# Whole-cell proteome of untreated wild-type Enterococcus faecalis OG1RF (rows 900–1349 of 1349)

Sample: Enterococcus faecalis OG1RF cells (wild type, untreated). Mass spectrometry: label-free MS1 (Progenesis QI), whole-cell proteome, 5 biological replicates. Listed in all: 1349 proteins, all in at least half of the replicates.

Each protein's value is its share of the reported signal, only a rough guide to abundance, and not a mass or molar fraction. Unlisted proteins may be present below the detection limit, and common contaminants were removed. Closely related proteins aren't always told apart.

PspC domain protein (AEA94150.1): 47 ppm; ABC superfamily, ATP binding cassette transporter, membrane protein (AEA92814.1): 47 ppm; tetrapyrrole methylase (AEA94807.1): 47 ppm; mevalonate kinase (AEA93318.1): 47 ppm; TatD family hydrolase (AEA93348.1): 46 ppm; replication-associated recombination protein A (AEA94328.1): 46 ppm; hypothetical protein OG1RF_10618 (AEA93305.1): 46 ppm; hypothetical protein OG1RF_10382 (AEA93069.1): 46 ppm; acyl-CoA thioester hydrolase (AEA94562.1): 46 ppm; 3-dehydroquinate dehydratase (AEA94128.1): 46 ppm; tetrahydrofolate synthase (AEA94915.1): 46 ppm; protein of hypothetical function DUF150 (AEA93725.1): 45 ppm; GTP-binding protein HflX (AEA94390.1): 45 ppm; resolvase family site-specific recombinase (AEA92829.1): 45 ppm; tRNA pseudouridine synthase B (AEA93751.1): 45 ppm; central glycolytic genes regulator (AEA94314.1): 44 ppm; tripeptide aminopeptidase (AEA95036.1): 44 ppm; cell surface hydrolase (AEA93942.1): 44 ppm; hypothetical protein OG1RF_10354 (AEA93041.1): 43 ppm; permease protein (AEA94954.1): 43 ppm; NCS family uracil:cation symporter (AEA94118.1): 43 ppm; trehalose operon repressor (AEA95110.1): 43 ppm; hydrolase (AEA95024.1): 43 ppm; hypothetical protein OG1RF_10854 (AEA93541.1): 43 ppm; peptidase propeptide and YPEB domain protein (AEA94997.1): 43 ppm; cell wall surface anchor family protein (AEA93558.1): 43 ppm; N-acetylmuramoyl-L-alanine amidase (AEA92884.1): 42 ppm; pyridine nucleotide-disulfide family oxidoreductase (AEA94281.1): 42 ppm; ABC superfamily ATP binding cassette transporter, ABC protein (AEA93711.1): 42 ppm, detected in 4 of 5; cyclopropane-fatty-acyl-phospholipid synthase (AEA92836.1): 42 ppm.
sensor histidine kinase (AEA95223.1): 42 ppm; DNA-directed DNA polymerase III alpha subunit (AEA93464.1): 41 ppm; glycine/betaine/carnitine/choline ABC superfamily ATP binding cassette transporter, membrane protein (AEA93279.1): 41 ppm; acylphosphatase (AEA94523.1): 41 ppm; sensor histidine kinase (AEA93653.1): 41 ppm; dihydroxyacetone kinase (AEA93835.1): 40 ppm; DegV family protein (AEA92701.1): 40 ppm; phosphomethylpyrimidine kinase (AEA92835.1): 40 ppm; mechanosensitive ion channel (AEA93600.1): 40 ppm; beta-glucosidase (AEA94009.1): 40 ppm; multidrug resistance ABC superfamily ATP binding cassette transporter, membrane protein (AEA93209.1): 40 ppm; cytochrome D ubiquinol oxidase subunit I (AEA94353.1): 40 ppm; N-acetyltransferase (AEA94968.1): 40 ppm; thioesterase (AEA93016.1): 39 ppm; ATP-dependent DNA helicase (AEA93347.1): 39 ppm; hypothetical protein OG1RF_12056 (AEA94743.1): 39 ppm; crossover junction ATP-dependent DNA helicase RuvB (AEA92748.1): 38 ppm; hypothetical protein OG1RF_11610 (AEA94297.1): 38 ppm; hypothetical protein OG1RF_10347 (AEA93034.1): 38 ppm; metallo-beta-lactamase superfamily protein (AEA94550.1): 38 ppm; metallo-beta-lactamase (AEA94793.1): 38 ppm; U32 family peptidase (AEA95214.1): 38 ppm; exonuclease RexB (AEA93577.1): 37 ppm; transcriptional regulator (AEA93975.1): 37 ppm; metal transport repressor protein CzrA (AEA94541.1): 37 ppm; glycine betaine/carnitine/choline ABC superfamily ATP binding cassette transporter (AEA94701.1): 37 ppm; excision endonuclease subunit UvrB (AEA93184.1): 37 ppm; carbonate dehydratase (AEA94109.1): 37 ppm; cell wall surface anchor family protein (AEA95138.1): 37 ppm; tetratricopeptide repeat family protein (AEA93958.1): 37 ppm.
beta-lactamase (AEA94656.1): 37 ppm; DAACS family dicarboxylate/amino acid:sodium (Na+) or proton (H+) symporter (AEA94982.1): 37 ppm; ATP-binding protein (AEA93187.1): 37 ppm; hypothetical protein OG1RF_11252 (AEA93939.1): 37 ppm; shikimate dehydrogenase (AEA93967.1): 36 ppm; amidase (AEA94952.1): 36 ppm; polysaccharide biosynthesis family protein (AEA93087.1): 36 ppm; exonuclease SbcC (AEA94745.1): 36 ppm; ASCH domain protein (AEA95083.1): 36 ppm; DNA topoisomerase (ATP-hydrolyzing) ParE (AEA94018.1): 36 ppm; DNA binding protein (AEA94476.1): 36 ppm; cof family protein (AEA92941.1): 36 ppm; IclR family transcriptional regulator (AEA92996.1): 36 ppm; HD domain protein (AEA93607.1): 35 ppm; isochorismatase transposase (AEA95146.1): 35 ppm; amino acid ABC superfamily ATP binding cassette transporter, membrane protein (AEA93583.1): 35 ppm; GNAT family acetyltransferase (AEA94478.1): 35 ppm; hypothetical protein OG1RF_12298 (AEA94985.1): 35 ppm; GntR family transcriptional regulator (AEA95260.1): 35 ppm; O-methyltransferase (AEA94791.1): 35 ppm; dephospho-CoA kinase (AEA93295.1): 35 ppm; maltose O-acetyltransferase (AEA93533.1): 35 ppm; protein of hypothetical function DUF299 (AEA93446.1): 35 ppm; putative lipoprotein (AEA94193.1): 35 ppm; uracil-DNA glycosylase (AEA93362.1): 35 ppm; crossover junction endodeoxyribonuclease (AEA93662.1): 35 ppm; hypothetical protein OG1RF_11093 (AEA93780.1): 34 ppm; ABC superfamily ATP binding cassette transporter, membrane protein (AEA92718.1): 34 ppm; hypothetical protein OG1RF_10074 (AEA92761.1): 34 ppm; prephenate dehydrogenase (AEA93971.1): 34 ppm.
hypothetical protein OG1RF_10968 (AEA93655.1): 34 ppm; competence/damage-inducible protein CinA (AEA95127.1): 34 ppm; cro/CI family transcriptional regulator (AEA94613.1): 34 ppm; hypothetical protein OG1RF_12143 (AEA94830.1): 34 ppm; HD domain protein (AEA94860.1): 34 ppm; YicC like protein (AEA95081.1): 34 ppm; hypothetical protein OG1RF_10421 (AEA93108.1): 33 ppm; SsrA-binding protein (AEA94680.1): 33 ppm; tRNA isopentenyltransferase (AEA94391.1): 33 ppm; hypothetical protein OG1RF_10224 (AEA92911.1): 33 ppm; protein of hypothetical function DUF488 (AEA94832.1): 33 ppm; hypothetical protein OG1RF_11505 (AEA94192.1): 33 ppm; DNA repair protein RecN (AEA93405.1): 33 ppm; global nitrogen regulator NtcA (AEA92789.1): 33 ppm; hypothetical protein OG1RF_11277 (AEA93964.1): 33 ppm; thioredoxin-disulfide reductase (AEA94887.1): 32 ppm; PFL4705 family integrating conjugative element protein (AEA94855.1): 32 ppm; cardiolipin synthetase (AEA94011.1): 32 ppm; selenocysteine lyase/cysteine desulfurase (AEA94514.1): 32 ppm; protein of hypothetical function DUF951 (AEA95229.1): 32 ppm; ROK family protein (AEA94264.1): 32 ppm; pyridine nucleotide-disulfide oxidoreductase (AEA93889.1): 32 ppm; group 2 glycosyl transferase (AEA94424.1): 32 ppm; spermidine/putrescine ABC superfamily ATP binding cassette transporter, binding protein (AEA94708.1): 32 ppm; GTP cyclohydrolase I (AEA95203.1): 32 ppm; Snf2 family protein (AEA94744.1): 31 ppm; secreted lipase (AEA95018.1): 31 ppm; LacI family sugar-binding transcriptional regulator (AEA93367.1): 31 ppm; hypothetical protein OG1RF_10022 (AEA92709.1): 31 ppm; alpha/beta hydrolase fold family hydrolase (AEA92783.1): 31 ppm.
phosphotransferase system (PTS) beta-glucoside-specific enzyme IIBCA component (AEA94010.1): 30 ppm; DNA polymerase III, gamma/tau subunit DnaX (AEA94827.1): 30 ppm; metal ion ABC superfamily ATP binding cassette transporter, membrane protein (AEA94604.1): 30 ppm; sugar ABC superfamily ATP binding cassette transporter, sugar-binding protein (AEA93822.1): 30 ppm; proton (H+) or sodium (Na+) translocating V-type ATPase (V-ATPase), subunit I (AEA93895.1): 30 ppm; primase-like protein (AEA93349.1): 30 ppm; hypothetical protein OG1RF_11061 (AEA93748.1): 30 ppm; putative lipoprotein (AEA94970.1): 30 ppm; cof family protein (AEA95050.1): 29 ppm; TrmH family RNA methyltransferase (AEA94522.1): 29 ppm; protein of hypothetical function DUF156 (AEA94960.1): 29 ppm; hypothetical protein OG1RF_11447 (AEA94134.1): 29 ppm; DNA primase (AEA93928.1): 29 ppm; phosphomannomutase (AEA93101.1): 29 ppm; ABC superfamily ATP binding cassette transporter, membrane protein (AEA92871.1): 29 ppm; preprotein translocase (AEA94780.1): 29 ppm; PTS family porter, enzyme I (AEA93437.1): 29 ppm; (3R)-hydroxymyristoyl-[acyl-carrier-protein] dehydratase (AEA94868.1): 29 ppm; hypothetical protein OG1RF_12484 (AEA95171.1): 29 ppm; heat-inducible transcription repressor HrcA (AEA93763.1): 29 ppm; cupin superfamily protein (AEA95048.1): 28 ppm; phage integrase family site-specific recombinase (AEA93066.1): 28 ppm; tRNA-pseudouridine synthase I (AEA92872.1): 28 ppm; hypothetical protein OG1RF_11755 (AEA94442.1): 28 ppm; hypothetical protein OG1RF_10243 (AEA92930.1): 28 ppm; P-ATPase superfamily P-type ATPase copper (Cu) transporter (AEA93290.1): 28 ppm; thioesterase (AEA92905.1): 27 ppm; phosphotransferase enzyme family protein (AEA93115.1): 27 ppm; GDSL family lipase/acylhydrolase (AEA94083.1): 27 ppm; ABC superfamily ATP binding cassette transporter, membrane protein (AEA93355.1): 27 ppm.
ribosomal large subunit pseudouridine synthase (AEA93103.1): 27 ppm; sucrose operon repressor ScrR (AEA94007.1): 27 ppm; transcriptional regulator (AEA92883.1): 26 ppm; NAD(+) kinase (AEA94727.1): 26 ppm; Sua5/YciO/YrdC/YwlC family protein (AEA94620.1): 26 ppm; ribosome biogenesis GTP-binding protein YsxC (AEA94267.1): 26 ppm; ribosomal small subunit pseudouridine synthase A (AEA93088.1): 26 ppm; thiamine diphosphokinase (AEA95068.1): 26 ppm; PFL4705 family integrating conjugative element protein (AEA94956.1): 26 ppm; ABC superfamily ATP binding cassette transporter, ABC protein (AEA93307.1): 26 ppm; ribonuclease H (AEA93722.1): 26 ppm; methyltransferase (AEA94858.1): 26 ppm; myosin-cross-reactive antigen (AEA95234.1): 26 ppm; iron-sulfur cluster-binding protein (AEA93984.1): 26 ppm; ferric (Fe+3) ABC superfamily ATP binding cassette transporter, binding protein (AEA95038.1): 25 ppm; sigma-54 interaction domain protein (AEA93430.1): 25 ppm; ABC superfamily ATP binding cassette transporter, membrane protein (AEA93356.1): 25 ppm; hypothetical protein OG1RF_10762 (AEA93449.1): 25 ppm; oxaloacetate decarboxylase (AEA95249.1): 25 ppm; YwlG protein (AEA94316.1): 25 ppm; zinc-exporting ATPase (AEA93876.1): 25 ppm; putative glutamyl aminopeptidase (AEA94775.1): 25 ppm; hypothetical protein OG1RF_12393 (AEA95080.1): 25 ppm; GntR family transcriptional regulator (AEA93233.1): 24 ppm; DEAD/DEAH box family ATP-dependent RNA helicase (AEA93429.1): 24 ppm; hypothetical protein OG1RF_10285 (AEA92972.1): 24 ppm; copper-exporting ATPase (AEA92928.1): 24 ppm; PTS family mannose/fructose/sorbose porter component IIB (AEA92705.1): 24 ppm; sensor histidine kinase (AEA93717.1): 24 ppm; rRNA methylase (AEA93215.1): 24 ppm.
hypothetical protein OG1RF_11886 (AEA94573.1): 23 ppm; undecaprenyl-diphosphatase (AEA94557.1): 23 ppm; membrane-oligosaccharide glycerophosphotransferase (AEA94294.1): 23 ppm; hydrolase (AEA94838.1): 23 ppm; putative permease (AEA93124.1): 23 ppm; aspartate aminotransferase (AEA93306.1): 23 ppm; multidrug resistance ABC superfamily ATP binding cassette transporter, membrane protein (AEA94658.1): 23 ppm; ABC superfamily ATP binding cassette transporter, membrane protein (AEA94454.1): 23 ppm; Trk family potassium (K+) transporter, NAD+ binding protein (AEA94897.1): 23 ppm; ribosome small subunit-dependent GTPase A (AEA95070.1): 23 ppm; hypothetical protein OG1RF_11910 (AEA94597.1): 22 ppm; DNA-3-methyladenine glycosylase (AEA94327.1): 22 ppm; DNA-directed DNA polymerase III epsilon subunit (AEA94495.1): 22 ppm; GNAT family acetyltransferase (AEA94756.1): 22 ppm; pantothenate kinase (AEA92803.1): 22 ppm; ABC superfamily ATP binding cassette transporter, binding protein (AEA94369.1): 22 ppm, detected in 4 of 5; MazG nucleotide pyrophosphohydrolase (AEA93376.1): 22 ppm; citrate (pro-3S)-lyase (AEA95251.1): 22 ppm; DNA helicase RecG (AEA95060.1): 22 ppm; group 2 glycosyl transferase (AEA94422.1): 22 ppm; cro/CI family transcriptional regulator (AEA93734.1): 22 ppm; HD domain protein (AEA92909.1): 21 ppm; DNA-directed DNA polymerase III subunit delta (AEA94810.1): 21 ppm; ABC superfamily ATP binding cassette transporter, ABC/membrane protein (AEA94350.1): 21 ppm; sensor histidine kinase CsrS (AEA93471.1): 21 ppm; NifU family SUF system FeS assembly protein (AEA94513.1): 21 ppm; gluconokinase (AEA95177.1): 21 ppm; alpha-acetolactate decarboxylase (AEA93673.1): 21 ppm; hypothetical protein OG1RF_12496 (AEA95183.1): 21 ppm; NRAMP family Mn2+/Fe2+ transporter (AEA93525.1): 21 ppm.
putative isochorismate synthase (AEA93019.1): 21 ppm; metallo-beta-lactamase (AEA93846.1): 21 ppm; membrane protein (AEA93515.1): 21 ppm; hypothetical protein OG1RF_10269 (AEA92956.1): 21 ppm; iron (Fe3+) ABC superfamily ATP binding cassette transporter, binding protein (AEA92823.1): 21 ppm; tRNA-pseudouridine synthase I (AEA94984.1): 21 ppm; glycerophosphoryl diester phosphodiesterase (AEA94257.1): 20 ppm; GTP diphosphokinase (AEA94728.1): 20 ppm; signal peptidase II (AEA94121.1): 20 ppm; oxidoreductase (AEA92793.1): 20 ppm; ABC superfamily ATP binding cassette transporter, ABC protein (AEA94072.1): 20 ppm; FtsW/RodA/SpoVE family cell division protein (AEA94576.1): 20 ppm; ChpA/MazF transcriptional modulator (AEA95181.1): 20 ppm; recombination regulator RecX (AEA94760.1): 19 ppm; Fur family transcriptional regulator ZurR (AEA94536.1): 19 ppm; tRNA(Ile)-lysidine synthase (tRNA(Ile)-lysidinesynthetase) (AEA92894.1): 19 ppm; ribonuclease P (AEA95264.1): 19 ppm; response regulator (AEA92946.1): 19 ppm; N-isopropylammelide isopropylaminohydrolase (AEA92965.1): 19 ppm; ABC superfamily ATP binding cassette transporter, ABC protein (AEA92989.1): 19 ppm; septum formation initiator protein (AEA92892.1): 19 ppm; gfo/Idh/MocA family oxidoreductase (AEA94785.1): 19 ppm; hypothetical protein OG1RF_10435 (AEA93122.1): 18 ppm; hypothetical protein OG1RF_10875 (AEA93562.1): 18 ppm; cytidine/deoxycytidylate deaminase (AEA94433.1): 18 ppm; coA-disulfide reductase (AEA94958.1): 18 ppm; YitT family protein (AEA94315.1): 18 ppm; 6-phospho-beta-glucosidase (AEA92902.1): 18 ppm; MutT/NUDIX family protein (AEA93993.1): 18 ppm; cro/CI family TPR domain transcriptional regulator (AEA94003.1): 18 ppm.
CDF family cation diffusion facilitator (AEA92910.1): 18 ppm; hypothetical protein OG1RF_10826 (AEA93513.1): 18 ppm; CDP-glycerol:poly(glycerophosphate) glycerophosphotransferase (AEA94400.1): 18 ppm; ABC superfamily ATP binding cassette transporter, ABC/membrane protein (AEA94351.1): 18 ppm; ABC superfamily ATP binding cassette transporter, ABC protein (AEA94806.1): 18 ppm; LacI family sugar-binding transcriptional regulator (AEA94465.1): 17 ppm; MarR family transcriptional regulator (AEA94969.1): 17 ppm; hypothetical protein OG1RF_10796 (AEA93483.1): 17 ppm; hypothetical protein OG1RF_10861 (AEA93548.1): 17 ppm; arginine repressor (AEA93100.1): 17 ppm; glycine/betaine/carnitine/choline ABC superfamily ATP binding cassette transporter, membrane protein (AEA93281.1): 17 ppm; aminoglycoside 6-adenylyltransferase (AEA94852.1): 17 ppm; group 2 glycosyl transferase (AEA94417.1): 17 ppm; hypothetical protein OG1RF_10532 (AEA93219.1): 17 ppm; exonuclease SbcD (AEA94746.1): 16 ppm; putative glycerol dehydrogenase (AEA93310.1): 16 ppm; permease protein (AEA94667.1): 16 ppm; putative penicillin amidase (AEA94972.1): 16 ppm; ABC superfamily ATP binding cassette transporter, ABC protein (AEA92739.1): 16 ppm; sortase (AEA93559.1): 15 ppm; hypothetical protein OG1RF_12144 (AEA94831.1): 15 ppm; lactoylglutathione lyase (AEA94441.1): 15 ppm; general stress protein 13 (AEA94883.1): 15 ppm; ABC superfamily ATP binding cassette transporter, membrane protein (AEA94365.1): 15 ppm; ribonuclease H (AEA94052.1): 15 ppm; replicative DNA helicase DnaB (AEA93297.1): 15 ppm; nucleotidyltransferase (AEA94857.1): 15 ppm; potassium uptake protein (AEA93288.1): 15 ppm; 23S rRNA methyltransferase A (AEA94723.1): 15 ppm; cation transporter (AEA93406.1): 14 ppm.
ribonuclease HI (AEA94126.1): 14 ppm; GNAT family acetyltraansferase (AEA93441.1): 14 ppm; family 4 N-acetylmuramoyl-L-alanine amidase (AEA94487.1): 14 ppm; NRAMP family Mn2+/Fe2+ transporter (AEA94254.1): 14 ppm; S4 domain-containing protein YlmH (AEA93421.1): 14 ppm; hypothetical protein OG1RF_10884 (AEA93571.1): 14 ppm; catalase (AEA94001.1): 13 ppm; segregation and condensation protein B (AEA93945.1): 13 ppm; glycoside hydrolase family protein (AEA92751.1): 13 ppm; putative lipoprotein (AEA94077.1): 13 ppm; hypothetical protein OG1RF_12436 (AEA95123.1): 13 ppm; gluconate 5-dehydrogenase (AEA93000.1): 13 ppm; CBS domain protein (AEA94122.1): 13 ppm; RecD/TraA family helicase (AEA94720.1): 13 ppm; von Willebrand factor type A domain protein (AEA93556.1): 13 ppm; galactose mutarotase (AEA93535.1): 13 ppm; DadA family oxidoreductase (AEA92986.1): 13 ppm; hypothetical protein OG1RF_10268 (AEA92955.1): 13 ppm; silent information regulator 2 (Sir2) protein (AEA92881.1): 12 ppm; DNA repair exonuclease (AEA93107.1): 12 ppm, detected in 4 of 5; glycine betaine/L-proline ABC superfamily ATP binding cassette transporter, ABC protein (AEA94700.1): 12 ppm; ABC superfamily ATP binding cassette transporter, ABC protein (AEA95162.1): 12 ppm; phosphatidylglycerol--membrane-oligosaccharide glycerophosphotransferase (AEA95172.1): 12 ppm; TetR family transcriptional regulator (AEA94660.1): 12 ppm; ArgR family transcriptional regulator (AEA92784.1): 12 ppm; PEP phosphonomutase family protein (AEA93190.1): 12 ppm; family S9 peptidase (AEA93909.1): 12 ppm; ComE operon protein 2 (AEA94566.1): 12 ppm; LacI family sugar-binding transcriptional regulator (AEA92807.1): 12 ppm; MarR family transcriptional regulator (AEA94821.1): 11 ppm.
response regulator (AEA95149.1): 11 ppm; putative phosphomethylpyrimidine kinase (AEA94318.1): 11 ppm, detected in 4 of 5; oligopeptide ABC superfamily ATP binding cassette transporter, binding protein (AEA94189.1): 11 ppm; permease protein (AEA94071.1): 11 ppm; E1-E2 family cation-transporting ATPase (AEA93723.1): 11 ppm; UbiD family decarboxylase (AEA95139.1): 11 ppm; alpha/beta knot family protein (AEA94991.1): 11 ppm; lactose PTS family porter repressor LacR (AEA94247.1): 11 ppm; hypothetical protein OG1RF_11887 (AEA94574.1): 11 ppm; tagatose-bisphosphate aldolase 2 (AEA94203.1): 11 ppm; hypothetical protein OG1RF_11815 (AEA94502.1): 11 ppm; cysteine--tRNA ligase (AEA92732.1): 11 ppm; protein of hypothetical function UPF0029 (AEA94170.1): 11 ppm; DNA-directed DNA polymerase III delta subunit (AEA94564.1): 11 ppm; putative histidine kinase (AEA93341.1): 10 ppm; hypothetical protein OG1RF_11575 (AEA94262.1): 10 ppm; galactose operon repressor GalR (AEA93539.1): 10 ppm; hypothetical protein OG1RF_11596 (AEA94283.1): 10 ppm; hypothetical protein OG1RF_11752 (AEA94439.1): 10 ppm; S1 family extracellular protease (AEA94922.1): 9.9 ppm; ABC superfamily ATP binding cassette transporter, ABC protein (AEA93778.1): 9.8 ppm; DHH family protein (AEA92697.1): 9.7 ppm; APC family amino acid-polyamine-organocation transporter (AEA93277.1): 9.7 ppm; LacI family sugar-binding transcriptional regulator (AEA94932.1): 9.6 ppm; dihydropteroate synthase (AEA95201.1): 9.5 ppm; tyrosine recombinase XerD (AEA93943.1): 9.4 ppm; hypothetical protein OG1RF_10827 (AEA93514.1): 9.4 ppm; sensor histidine kinase (AEA94899.1): 9.4 ppm; hypothetical protein OG1RF_12447 (AEA95134.1): 9.3 ppm; oxygen-insensitive NADPH nitroreductase (AEA93640.1): 9.3 ppm, detected in 4 of 5.
transcriptional regulator (AEA94099.1): 9.3 ppm; hypothetical protein OG1RF_12301 (AEA94988.1): 9 ppm; exonuclease (AEA94787.1): 9 ppm; V-type ATP synthase subunit F (AEA93899.1): 9 ppm; ABC superfamily ATP binding cassette transporter, ABC protein (AEA93098.1): 8.9 ppm; phosphate-starvation-inducible protein PsiE (AEA93393.1): 8.8 ppm; FtsW/RodA/SpoVE family cell division protein (AEA94608.1): 8.8 ppm; spermidine/putrescine ABC superfamily ATP binding cassette transporter, membrane protein (AEA94710.1): 8.7 ppm; ABC superfamily ATP binding cassette transporter, membrane protein (AEA94414.1): 8.6 ppm; response regulator (AEA95261.1): 8.5 ppm; N-acetylmuramoyl-L-alanine amidase (AEA93989.1): 8.5 ppm; esterase (AEA93206.1): 8.4 ppm; lipase (AEA95145.1): 8.3 ppm; integral membrane protein (AEA94718.1): 8.2 ppm; 5-formyltetrahydrofolate cyclo-ligase (AEA94837.1): 8.1 ppm; putative trans-1,2-dihydrobenzene-1,2-diol dehydrogenase (AEA93245.1): 8.1 ppm; hypothetical protein OG1RF_11689 (AEA94376.1): 8.1 ppm; hypothetical protein OG1RF_12229 (AEA94916.1): 8 ppm; sensor histidine kinase VanS (AEA94849.1): 7.7 ppm; ATP-binding protein (AEA94509.1): 7.6 ppm; MagZ family protein (AEA93396.1): 7.6 ppm; hypothetical protein OG1RF_12152 (AEA94839.1): 7.5 ppm; hypothetical protein OG1RF_11089 (AEA93776.1): 7.4 ppm; MgtE family magnesium transporter (AEA94725.1): 7.3 ppm; HD domain protein (AEA94588.1): 7.1 ppm; CBS domain protein (AEA93597.1): 7.1 ppm; nicotinate-nucleotide adenylyltransferase (AEA94861.1): 7 ppm; aspartate aminotransferase (AEA93457.1): 6.8 ppm; ABC superfamily ATP binding cassette transporter, ABC protein (AEA93679.1): 6.6 ppm; 50S ribosomal protein L35 (AEA93329.1): 6.6 ppm.
ABC superfamily ATP binding cassette transporter, membrane protein (AEA93779.1): 6.5 ppm; hypothetical protein OG1RF_12213 (AEA94900.1): 6.5 ppm; EbsA protein (AEA94125.1): 6.2 ppm; multidrug resistance ABC superfamily ATP binding cassette transporter, ABC/membrane protein (AEA94659.1): 6.1 ppm, detected in 4 of 5; S-layer protein (AEA92948.1): 6.1 ppm; ABC superfamily ATP binding cassette transporter, ABC protein (AEA94955.1): 5.9 ppm; LysR family transcriptional regulator (AEA94928.1): 5.9 ppm; M protein trans-acting positive regulator (AEA92773.1): 5.9 ppm; UIT3 family protein (AEA92790.1): 5.8 ppm; hypothetical protein OG1RF_11608 (AEA94295.1): 5.8 ppm; response regulator (AEA94850.1): 5.6 ppm; hypothetical protein OG1RF_12107 (AEA94794.1): 5.6 ppm; LysM domain lipoprotein (AEA94841.1): 5.6 ppm; DNA-directed RNA polymerase sigma subunit RpoN (AEA93201.1): 5.6 ppm; GntR family transcriptional regulator (AEA93620.1): 5.6 ppm; hypothetical protein OG1RF_12070 (AEA94757.1): 5.4 ppm; HAD-superfamily hydrolase (AEA92943.1): 5.4 ppm; ferredoxin (AEA93949.1): 5.2 ppm; hypothetical protein OG1RF_12276 (AEA94963.1): 5.1 ppm; ATP synthase F0 sector subunit A (AEA94679.1): 5.1 ppm; GntR family sugar-binding transcriptional regulator (AEA94107.1): 5 ppm; cro/CI family transcriptional regulator (AEA93683.1): 4.8 ppm; hypothetical protein OG1RF_11700 (AEA94387.1): 4.8 ppm; family 38 glycosyl hydrolase (AEA94105.1): 4.6 ppm, detected in 4 of 5; beta-lactamase (AEA93168.1): 4.6 ppm; outer surface protein (AEA93941.1): 4.6 ppm; hypothetical protein OG1RF_10651 (AEA93338.1): 4.6 ppm; isopentenyl-diphosphate delta-isomerase (AEA93315.1): 4.5 ppm; tyrosine recombinase XerC (AEA94047.1): 4.4 ppm; hypothetical protein OG1RF_12546 (AEA95233.1): 4.4 ppm.
hypothetical protein OG1RF_11872 (AEA94559.1): 4.3 ppm; Rrf2 family transcriptional regulator (AEA95130.1): 4.3 ppm; hypothetical protein OG1RF_11838 (AEA94525.1): 4.3 ppm; hypothetical protein OG1RF_11858 (AEA94545.1): 4.2 ppm; MOP superfamily multidrug/oligosaccharidyl-lipid/polysaccharide flippase transporter (AEA94396.1): 4.1 ppm; spermidine/putrescine ABC superfamily ATP binding cassette transporter, membrane protein (AEA94709.1): 4.1 ppm; hypothetical protein OG1RF_11486 (AEA94173.1): 4.1 ppm; diacylglycerol kinase catalytic domain protein (AEA94719.1): 4.1 ppm; TetR family transcriptional regulator (AEA94357.1): 4 ppm; fructose-1,6-bisphosphatase (AEA93907.1): 3.9 ppm; mannitol operon transcriptional antiterminator (AEA92980.1): 3.9 ppm; ribose ABC superfamily ATP binding cassette transporter, membrane protein (AEA94930.1): 3.9 ppm; arginine repressor (AEA92785.1): 3.8 ppm, detected in 4 of 5; multidrug resistance ABC transporter ATP-binding and permease protein (AEA94736.1): 3.8 ppm; LysR family transcriptional regulator (AEA93760.1): 3.8 ppm; hypothetical protein OG1RF_11056 (AEA93743.1): 3.7 ppm; YaiI/YqxD family protein (AEA93260.1): 3.6 ppm; ribokinase (AEA94931.1): 3.5 ppm, detected in 4 of 5; cobalt (Co2+) ABC superfamily ATP binding cassette transporter, membrane protein (AEA94380.1): 3.5 ppm; hypothetical protein OG1RF_11589 (AEA94276.1): 3.4 ppm; GntR family transcriptional regulator (AEA94286.1): 3.3 ppm; ABC superfamily ATP binding cassette transporter, membrane protein (AEA93099.1): 3.2 ppm; tRNA adenylyltransferase (AEA93963.1): 3 ppm; methyltransferase (AEA94748.1): 3 ppm; ABC superfamily ATP binding cassette transporter, ABC protein (AEA94801.1): 2.8 ppm; transcriptional regulator (AEA93759.1): 2.8 ppm; glyoxylase (AEA94255.1): 2.6 ppm; ABC superfamily, ATP binding cassette transporter, membrane protein (AEA92815.1): 2.5 ppm; ribonucleotide-diphosphate reductase subunit gamma (AEA93893.1): 2.5 ppm; membrane protein (AEA93517.1): 2.4 ppm, detected in 4 of 5.
guanylate kinase (AEA94661.1): 2.3 ppm; cell division protein MraZ (AEA93408.1): 2.1 ppm; UvrD/REP helicase (AEA93511.1): 2 ppm; phosphate ABC superfamily ATP binding cassette transporter, membrane protein (AEA94155.1): 1.9 ppm; hypothetical protein OG1RF_12413 (AEA95100.1): 1.8 ppm; daunorubicin resistance protein (AEA93452.1): 1.7 ppm; FsrA response regulator (AEA94216.1): 1.7 ppm; 3-oxoacyl-[acyl-carrier-protein] reductase (AEA94172.1): 1.7 ppm; Ser/Thr protein phosphatase (AEA93645.1): 1.5 ppm; hypothetical protein OG1RF_10551 (AEA93238.1): 1.5 ppm; cell-envelope associated acid phosphatase (AEA95187.1): 1.4 ppm; acyltransferase (AEA93203.1): 1.4 ppm; magnesium-importing ATPase (AEA93761.1): 1.1 ppm; cro/CI family zinc-binding transcriptional regulator (AEA95208.1): 1 ppm, detected in 4 of 5; MutT/NUDIX family protein (AEA93999.1): 0.98 ppm; ABC superfamily ATP binding cassette transporter, membrane protein (AEA93114.1): 0.81 ppm; hypothetical protein OG1RF_12029 (AEA94716.1): 0.76 ppm; hypothetical protein OG1RF_11642 (AEA94329.1): 0.7 ppm, detected in 4 of 5; sensor histidine kinase (AEA94102.1): 0.69 ppm; cell wall surface anchor family protein (AEA94451.1): 0.61 ppm; coproporphyrinogen dehydrogenase (AEA93762.1): 0.57 ppm; DNA-directed RNA polymerase sigma subunit RpoE (AEA93610.1): 0.48 ppm; MerR family transcriptional regulator (AEA94097.1): 0.48 ppm; hypothetical protein OG1RF_11722 (AEA94409.1): 0.46 ppm; RNA polymerase sigma-70 factor (AEA95135.1): 0.42 ppm; hypothetical protein OG1RF_11508 (AEA94195.1): 0.38 ppm, detected in 3 of 5; membrane protein (AEA93840.1): 0.36 ppm; major facilitator family transporter (AEA93988.1): 0.19 ppm, detected in 4 of 5; collagen adhesin protein (AEA93565.1): 0.039 ppm; alpha/beta hydrolase fold family hydrolase (AEA93448.1): 0.0048 ppm, detected in 4 of 5.